Cupriavidus metallidurans Glutamate synthase, 4Fe-4S protein, small subunit (gltD)

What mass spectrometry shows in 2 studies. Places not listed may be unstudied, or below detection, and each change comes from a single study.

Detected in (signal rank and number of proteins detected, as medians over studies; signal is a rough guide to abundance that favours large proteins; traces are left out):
cultured cells [no. 92 of 1900 (2 studies, 79 to 100)]

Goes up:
copper (5 days) vs untreated [Cupriavidus metallidurans CH34 cells in mineral water]: 2.2-fold (n=3)
copper ions (4 days) vs untreated [Cupriavidus metallidurans CH34 cells in mineral water]: 2.2-fold (n=3)